RNA polymerase I termination factor (NSI1) in Saccharomyces cerevisiae

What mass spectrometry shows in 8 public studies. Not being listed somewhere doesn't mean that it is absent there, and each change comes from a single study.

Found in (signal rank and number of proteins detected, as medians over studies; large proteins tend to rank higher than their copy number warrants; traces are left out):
  cultured cells  rank 2800 of 4400 (3 studies, 1000 to 2900)

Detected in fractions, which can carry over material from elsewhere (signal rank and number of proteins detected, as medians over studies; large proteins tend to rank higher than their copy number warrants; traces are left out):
  cultured cells, 6,000 g pellet  rank 83 of 4000 (1 study)
  cultured cells, 12,000 g pellet  rank 110 of 3600 (1 study)
  cultured cells, 24,000 g pellet  rank 110 of 3400 (1 study)
  cultured cells, 1,000 g pellet  rank 150 of 3900 (1 study)
  cultured cells, 3,000 g pellet  rank 160 of 3900 (1 study)
  cultured cells, 78,000 g pellet  rank 150 of 2800 (1 study)
  cultured cells, chromatin  rank 770 of 4300 (2 studies, 430 to 1100)

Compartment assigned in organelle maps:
  nucleus  yeast cells

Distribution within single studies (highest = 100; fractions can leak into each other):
  fractions of cultured cells: 6,000 g pellet 100, 78,000 g pellet 98, 24,000 g pellet 88, 12,000 g pellet 81, down to 3,000 g pellet 63

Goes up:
  Saccharomyces cerevisiae cells; 42 °C for 60 min vs 25 °C, Hsf1-depleted Msn2/4-deleted cells: quantified only in Mutant pellet 42C (n=3)
  Saccharomyces cerevisiae anchor-away strain cells; Hsf1 depletion with Msn2/Msn4 deletion vs control strain, at 37 °C for 30 min: 4.4x (n=3)

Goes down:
  chromatin fraction of alpha-factor G1-arrested Saccharomyces cerevisiae cells; Zeocin vs untreated, in wild-type cells: 1.6x (n=3)
  Saccharomyces cerevisiae BY4741 cells; 2 h glycerol at 37°C vs glucose, wild type: 1.6x (n=4)